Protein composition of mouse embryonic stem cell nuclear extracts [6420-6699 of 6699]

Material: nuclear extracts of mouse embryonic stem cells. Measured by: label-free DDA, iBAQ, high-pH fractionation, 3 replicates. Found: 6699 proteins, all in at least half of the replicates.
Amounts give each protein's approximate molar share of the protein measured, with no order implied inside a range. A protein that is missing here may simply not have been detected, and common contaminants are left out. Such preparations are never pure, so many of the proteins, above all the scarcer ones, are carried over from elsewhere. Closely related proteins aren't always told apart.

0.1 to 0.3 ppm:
Abtb3: usual location: membrane; Acss2: usual location: cytoplasm and cytosol; Adat1; Adgrl2: usual location: postsynaptic cell membrane; Akr1e2: usual location: cytoplasm; Als2; Ankrd35; Appbp2: usual location: nucleus and cytoplasm; Arel1; Arhgap39: usual location: nucleus; Arrb1: usual location: cytoplasm and nucleus; Atf6: usual location: endoplasmic reticulum and Golgi; Atg16l1: usual location: cytoplasm and preautophagosomal structure membrane; Aunip: usual location: nucleus and chromosome; B3gat3: usual location: Golgi; Bbs9: usual location: cell projection and cilium membrane; Bltp3a; Bltp3b: usual location: cytoplasm and cytosol; Bora; Cacna2d1: usual location: membrane and cell membrane; Cacnb3: usual location: cytoplasm.
Camsap2: usual location: cytoplasm and cytoskeleton; Capn15; Casd1: usual location: Golgi; Ccnf: usual location: nucleus and cytoplasm; Cert1: usual location: cytoplasm and Golgi; Cgas: usual location: nucleus and chromosome; Ciao3; Cnnm4: usual location: cell membrane; Cobll1; Coch: usual location: secreted and extracellular space; Cpeb2/Cpeb3: usual location: cytoplasm; Cpne8/Cpne5; Cracd: usual location: cytoplasm and cytosol; Dclre1a: usual location: nucleus; Ddhd2: usual location: cytoplasm and cytosol; Ddx43; Dennd1a: usual location: cytoplasmic vesicle and clathrin-coated vesicle membrane; Depdc5: usual location: lysosome and cytoplasm; Dgkd: usual location: cell membrane and membrane; Dipk1b: usual location: endoplasmic reticulum; Dis3l: usual location: cytoplasm.
Dmxl1; Dmxl2: usual location: cytoplasmic vesicle and secretory vesicle; Dnmbp: usual location: cytoplasm and Golgi; Dock4: usual location: cell membrane and cytoplasm; Dpy19l4: usual location: membrane; Duxbl1; Dzip1l: usual location: cytoplasm and cytoskeleton; E2f7: usual location: nucleus; Eif2ak4: usual location: cytoplasm; Fam53a: usual location: nucleus; Fbf1: usual location: cytoplasm and cytoskeleton; Fmnl3: usual location: cytoplasm and cell membrane; Gls2: usual location: mitochondrion; Gnptab: usual location: Golgi; Gripap1: usual location: early endosome membrane and recycling endosome membrane; Helq: usual location: nucleus and chromosome; Hs6st1: usual location: membrane; Hspa4l: usual location: cytoplasm and nucleus; Ift140: usual location: cytoplasm and cytoskeleton; Impdh1: usual location: cytoplasm and nucleus; Inpp4a: usual location: early endosome membrane and recycling endosome membrane.
Itgav: usual location: cell membrane and cell junction; Jrk: usual location: nucleus; Kctd1: usual location: nucleus; Kdm7a: usual location: nucleus; Kif3b: usual location: cytoplasm and cytoskeleton; Kif5c: usual location: cytoplasm and cytoskeleton; Klhl11; Lef1: usual location: nucleus; Lztr1: usual location: endomembrane system and recycling endosome; Mael: usual location: cytoplasm and nucleus; Mast4: usual location: cytoplasm; Micall2: usual location: cell membrane and cell junction; Midn: usual location: nucleus and cytoplasm; Mipol1; Misp: usual location: cell junction and focal adhesion; Mon2: usual location: early endosome membrane; Mtcl2: usual location: secreted and cytoplasm; Mtcl3: usual location: membrane; Mtfmt: usual location: mitochondrion; Mtm1: usual location: cytoplasm and cell membrane; Mtus1: usual location: mitochondrion and Golgi.
Mycbp2: usual location: nucleus and cell projection; Myh13; Nckipsd: usual location: nucleus; Ncoa1: usual location: nucleus; Nek1: usual location: nucleus and cytoplasm; Nfatc4: usual location: cytoplasm and nucleus; Nfil3: usual location: nucleus; Notch2: usual location: cell membrane and nucleus; Nprl2: usual location: lysosome; Ntn1: usual location: secreted and cytoplasm; Odf2l: usual location: cytoplasm and cytoskeleton; Oxr1; P4ha2: usual location: endoplasmic reticulum; Pacs2: usual location: endoplasmic reticulum and mitochondrion; Papss1; Parp12: usual location: nucleus and Golgi; Pcmtd2: usual location: cytoplasm; Pdpr: usual location: mitochondrion; Pdzd8: usual location: endoplasmic reticulum; Pfkm: usual location: cytoplasm and cell projection; Pgm2: usual location: cytoplasm and cytosol.
Pif1: usual location: nucleus and mitochondrion; Pik3r2; Pikfyve: usual location: endosome membrane and early endosome membrane; Pld1: usual location: cytoplasm and perinuclear region; Plekha2: usual location: cytoplasm and cell membrane; Ppp1r12b: usual location: cytoplasm and cytoskeleton; Ppp3ca: usual location: cytoplasm and cell membrane; Prkx: usual location: cytoplasm and nucleus; Prpf39: usual location: nucleus; Ptch1: usual location: cell membrane; Ptdss1: usual location: endoplasmic reticulum; Ptov1: usual location: cytoplasm and nucleus; Pygb; Rapgef6; Rasgrp1: usual location: cytoplasm and cytosol; Rb1cc1: usual location: nucleus and cytoplasm; Rhbdf2: usual location: endoplasmic reticulum; Rhpn2: usual location: cytoplasm and perinuclear region; Rictor: usual location: cell membrane and endoplasmic reticulum; Rigi: usual location: cytoplasm and cell projection; Rims2: usual location: synapse and synaptosome.
Ripk1: usual location: cytoplasm and cell membrane; Rpgr: usual location: Golgi and cytoplasm; Rps6ka6: usual location: cytoplasm and cytosol; Rps6kc1: usual location: cytoplasm and membrane; Rpusd2; Sacs: usual location: cytoplasm; Sec24d; Senp7: usual location: cytoplasm; Sirt5: usual location: mitochondrion and cytoplasm; Smarca2: usual location: nucleus; Sorl1: usual location: Golgi and endosome membrane; Spp1: usual location: secreted; Sptbn4; Srcin1: usual location: cytoplasm and cytoskeleton; St7l: usual location: membrane; Suco: usual location: rough endoplasmic reticulum membrane; Syne3: usual location: nucleus and rough endoplasmic reticulum; Synj1: usual location: cytoplasm and perinuclear region; Szt2: usual location: lysosome and peroxisome; Tapt1: usual location: cytoplasm and cytoskeleton; Tatdn1: usual location: nucleus.
Tiam1: usual location: cell junction and cell membrane; Tjp3: usual location: cell membrane and cell junction; Tmem94: usual location: endoplasmic reticulum; Tns1: usual location: cell surface and cell junction; Tpcn1: usual location: lysosome and endosome membrane; Traf6: usual location: cytoplasm and cell cortex; Traf7: usual location: cytoplasmic vesicle and cytoplasm; Trak2; Trappc9: usual location: Golgi and endoplasmic reticulum; Trip11; Tsen2: usual location: nucleus and nucleolus; Ttc12: usual location: cytoplasm; Ttc21b: usual location: cytoplasm and cytoskeleton; Ttn: usual location: cytoplasm and nucleus; Ubr1: usual location: cytoplasm and cytosol; Unc13b: usual location: cytoplasm and membrane; Unc13d: usual location: cytoplasm and membrane; Usp11: usual location: nucleus and cytoplasm; Usp24; Usp38: usual location: cytoplasm and nucleus; Vars2: usual location: mitochondrion.
Vill; Vps8; Wdr62: usual location: nucleus and cytoplasm; Wdr90: usual location: cytoplasm and cytoskeleton; Wt1: usual location: nucleus and nucleoplasm; Wwc2: usual location: cytoplasm and cytosol; Zbtb38; Zc3h12a: usual location: nucleus and cytoplasm; Zcchc14; Zfp1006; Zfp169; Zfp213; Zfp317; Zfp51; Zfp53; Zfp748; Zfp763; Zfp781a; Zfp799; Zfp87; Zfpm1: usual location: nucleus.
Zfyve1: usual location: Golgi and endoplasmic reticulum; Zfyve16: usual location: cytoplasm and early endosome membrane; Zfyve26: usual location: cytoplasm and cytoskeleton; Zmym6; Znf182: usual location: nucleus; Znf436: usual location: nucleus; Znf473: usual location: nucleus; Znf689: usual location: nucleus.

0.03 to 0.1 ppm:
Amer1: usual location: cytoplasm and cell membrane; Apaf1: usual location: cytoplasm; Arhgef17; Atp7b: usual location: Golgi and late endosome; Atxn7l1; Bcl2l14: usual location: cytoplasm; Bcr: usual location: postsynaptic density and cell projection; Bltp1: usual location: cell membrane and endoplasmic reticulum; Ccdc138.
Cdc42bpa: usual location: cytoplasm and cell projection; Cdc42bpg: usual location: cytoplasm; Cdk19: usual location: cytoplasm and perinuclear region; Chpf: usual location: Golgi and cytoplasm; Clmn: usual location: membrane and cytoplasm; Dnm1: usual location: cell membrane and membrane; Ece1: usual location: cell membrane; Erbb3: usual location: membrane; Ercc6l2: usual location: nucleus and cytoplasm.
Evpl: usual location: cell junction and desmosome; Galnt10: usual location: Golgi; Hspa12a: usual location: cytoplasm and nucleus; Kiaa0232; Kif24: usual location: cytoplasm and cytoskeleton; Lrp2: usual location: apical cell membrane and endosome lumen; Ltbp4: usual location: secreted and extracellular space; Madd; Manba: usual location: lysosome.
Map3k3; Mapk7: usual location: cytoplasm and nucleus; Mtr: usual location: cytoplasm; Myh7b: usual location: membrane; Myo5c; Myo9a: usual location: membrane and cytoplasm; Pask: usual location: cytoplasm and nucleus; Phldb2: usual location: cytoplasm and membrane; Pi4kb: usual location: endomembrane system and mitochondrion.
Psma8: usual location: nucleus; Ptpn14: usual location: cytoplasm and cytoskeleton; Pxdn: usual location: secreted and extracellular space; Rapgef1; Rftn1: usual location: cell membrane and cytoplasm; Ric8b: usual location: cytoplasm and cell cortex; Rmnd5b: usual location: cytoplasm and cytosol; Sarg: usual location: cytoplasm; Sbf2: usual location: cytoplasm and perinuclear region.
Scap: usual location: endoplasmic reticulum and Golgi; Sdccag8: usual location: cytoplasm and cytoskeleton; Sfi1: usual location: cytoplasm and cytoskeleton; Slc45a4: usual location: membrane; Spata13: usual location: cytoplasm and cell projection; Sycp1: usual location: nucleus and chromosome; Tarbp1; Tent4a: usual location: cytoplasm and nucleus; Tmc8: usual location: endoplasmic reticulum and Golgi.
Tmem131l: usual location: cell membrane and endoplasmic reticulum; Tnks2: usual location: cytoplasm and Golgi; Tnrc18; Triml2; Tsc1: usual location: lysosome and cytoplasm; Ubr2: usual location: nucleus and chromosome; Vil1: usual location: cytoplasm and cytoskeleton; Xiap: usual location: cytoplasm and nucleus; Xrcc2: usual location: nucleus.
Zbtb41: usual location: nucleus; Zcchc2; Zfp1007; Zfp157; Zfp839; Zfp850; Znf394: usual location: nucleus; Zswim9.

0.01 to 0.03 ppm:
Akap11; Ccdc57: usual location: cytoplasm and cytoskeleton; Hectd4; Ngly1: usual location: cytoplasm; Ptpn21: usual location: cytoplasm and cytoskeleton; Relch: usual location: recycling endosome and Golgi; Spart: usual location: cytoplasm and midbody; Tex15: usual location: cytoplasm and nucleus; Vps13d; Wdfy3: usual location: nucleus and cytoplasm; Zfp175; Zfp235.